Title: Borcs7 (BLOC-1-related complex subunit 7) in Mus musculus [Q9CRC6]

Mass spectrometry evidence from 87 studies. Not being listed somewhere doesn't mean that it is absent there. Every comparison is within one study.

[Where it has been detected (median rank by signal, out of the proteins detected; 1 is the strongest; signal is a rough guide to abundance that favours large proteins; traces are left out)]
- round spermatids; rank 1000 of 7000 (1 study)
- spermatocytes; rank 1400 of 7000 (1 study)
- spermatogonia; rank 1500 of 7300 (1 study)
- glomeruli; rank 2200 of 9700 (1 study)
- peritoneal macrophages; rank 2000 of 6800 (1 study)
- splenic red pulp macrophages; rank 2100 of 6400 (1 study)
- liver-recruited macrophages; rank 1900 of 4600 (1 study)
- microglia; rank 2600 of 6300 (3 studies, 2100 to 4500)
- mast cells; rank 2900 of 6600 (1 study)
- neural progenitor cells; rank 2900 of 6300 (1 study)
- Hoxb8-derived macrophages; rank 2600 of 5100 (2 studies, 2500 to 2700)
- glomerulus; rank 3300 of 7400 (2 studies, 2400 to 4200)
- cerebral cortex; rank 3200 of 7000 (3 studies, 2200 to 4200)
- visceral adipose tissue; rank 3700 of 8700 (1 study)
- hippocampus; rank 3200 of 6100 (8 studies, middle half 2800 to 4200)
- astrocytes; rank 3500 of 6800 (2 studies, 2800 to 4100)
- lung; rank 3700 of 7700 (2 studies, 1500 to 6000)
- heart left ventricle; rank 2800 of 4200 (1 study)
- brain; rank 3700 of 6900 (11 studies, middle half 3400 to 4600)
- femur; rank 3500 of 6200 (1 study)
- dentate gyrus; rank 3100 of 4700 (1 study)
- cortical neurons; rank 3600 of 6500 (4 studies, 2800 to 5800)
- embryonic stem cells; rank 3300 of 5200 (2 studies, 2300 to 4300)
- hippocampal neurons; rank 4000 of 8000 (1 study)
- cerebellum; rank 3500 of 6000 (3 studies, 2500 to 3700)
- cortex; rank 3700 of 6700 (1 study)
- hypothalamus; rank 3800 of 6600 (2 studies, 2800 to 4700)
- pancreatic islets; rank 4000 of 7200 (2 studies, 2100 to 5900)
- pelvis; rank 3700 of 6100 (1 study)
- retina; rank 3700 of 6100 (2 studies, 2600 to 4800)
- CD4+ T cells; rank 3700 of 6100 (1 study)
- mIMCD3 cells; rank 3600 of 5500 (1 study)
- testis; rank 4300 of 7800 (2 studies, 4000 to 4500)
- embryonic fibroblasts; rank 4600 of 8800 (3 studies, 3300 to 5900)
- subcutaneous adipose tissue; rank 4600 of 8700 (1 study)
- Hepa 1-6 cells; rank 4400 of 7800 (1 study)
- pancreatic cancer cells; rank 4200 of 7100 (1 study)
- T cells; rank 4400 of 7400 (1 study)
- forearm bone; rank 4100 of 6400 (1 study)
- liver; rank 4200 of 6500 (6 studies, 1800 to 7300)
- spleen; rank 4500 of 7300 (2 studies, 3700 to 5300)
- striatum; rank 4300 of 6700 (2 studies, 3800 to 4800)
- blood progenitor cells; rank 4800 of 8300 (1 study)
- CD8+ T cells; rank 4700 of 7900 (1 study)
- thymus; rank 4800 of 8000 (1 study)
- ovary; rank 5300 of 7900 (1 study)
- thalamus; rank 6100 of 8800 (1 study)

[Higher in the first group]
- activated vs naive, in primary B cells from mouse lymph nodes: quantified only in Activated control (n=3)
- IL-4 vs untreated, in cultured primary mouse mast cells: 1.5x (n=4)
- IgE and IL-4 vs untreated, in cultured primary mouse mast cells: 1.6x (n=4)
- zygotene vs leptotene spermatocytes, in sorted male germ cells from mouse testis: 1.6x (n=3)

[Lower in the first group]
- wild-type C. rodentium-attached cells (6 dpi) vs uninfected, in EpCAM+ colonic epithelial cells sorted from distal colon of C57BL/6 mice: 2x (n=3)
- CRM12 C. rodentium-attached cells (6 dpi) vs uninfected, in EpCAM+ colonic epithelial cells sorted from distal colon of C57BL/6 mice: 1.7x (n=3)
- medium from Atg7 knockout adipocytes vs medium from wild type adipocytes, both on high-fat diet, in medium conditioned for 24 h by gonadal white adipose tissue adipocytes from high-fat-diet-fed mice: 1.6x (n=4)
- Borcs7 knockout vs vector control, in Hoxb8-derived mouse macrophages: quantified only in Vector control (n=8)
- postnatal day 5 vs day 2, in oocytes isolated from mouse ovaries: 2.2x (n=6)
- 24 h 2D culture of primary hepatocytes vs whole liver, in primary hepatocytes isolated from liver of adult male C57BL/6NTac mice and 2D-cultured vs liver of adult male C57BL/6NTac mice: 3.2x (n=8)

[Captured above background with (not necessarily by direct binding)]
- APEX2-CDK3 proximity labeling vs control AAV, in biotin-phenol proximity-labeled streptavidin pull-downs from AAV-infected primary mouse cortical neurons: quantified only in APEX2-CDK3 (n=3)
- LysoTag lysosome IP vs mock IP, wild-type VPS35, in anti-HA pull-downs from immortalized mouse embryonic fibroblasts: quantified only in WT lysosome IP (n=6)
- LysoTag lysosome IP vs mock IP, VPS35 D620N, in anti-HA pull-downs from immortalized mouse embryonic fibroblasts: quantified only in D620N lysosome IP (n=6)
- LysoTag lysosome IP vs mock IP, in anti-HA pull-downs from homozygous VPS35 D620N knock-in mouse embryonic fibroblasts: quantified only in DMSO lysosome IP (n=6)
- LysoTag (L+) lysosome IP vs control (L-) IP, in lysosome immunoprecipitates from liver of adult mice: 37x (n=3)
- TMEM192-3xHA anti-HA LysoIP vs untagged background, cells without human APOE, in anti-HA lysosome immunoprecipitates from mouse Neuro-2a neuroblastoma cells: 12x (n=3)
- TMEM192-3xHA anti-HA LysoIP vs untagged background, cells expressing human APOE3, in anti-HA lysosome immunoprecipitates from mouse Neuro-2a neuroblastoma cells: 17x (n=3)
- TMEM192-3xHA anti-HA LysoIP vs untagged background, cells expressing human APOE4, in anti-HA lysosome immunoprecipitates from mouse Neuro-2a neuroblastoma cells: 12x (n=3)

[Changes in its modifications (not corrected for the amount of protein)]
- S44 phosphorylation (Q9CRC6): antimycin A vs untreated, both unstimulated, in mouse 3T3-L1 adipocytes differentiated in culture: 6.6x higher (n=4)
- S45 phosphorylation (Q9CRC6): antimycin A vs untreated, both insulin-stimulated, in mouse 3T3-L1 adipocytes differentiated in culture: 7.6x higher (n=4)